Title: Isocitrate dehydrogenase (IDH3G), Equus caballus

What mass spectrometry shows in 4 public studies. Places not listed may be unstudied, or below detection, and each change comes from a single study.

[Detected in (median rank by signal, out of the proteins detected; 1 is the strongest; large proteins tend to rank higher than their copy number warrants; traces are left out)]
• left ventricle: #120 of 3600 (2 studies, 77 to 170)
• right atrium: #160 of 3900 (2 studies, 98 to 210)
• right ventricle: #220 of 4600 (1 study)
• left atrium: #180 of 3100 (3 studies, 79 to 350)
• common digital extensor tendon: #2500 of 3800 (1 study)
• superficial digital flexor tendon: #2700 of 4600 (1 study)
• deep digital flexor tendon: #2700 of 3900 (1 study)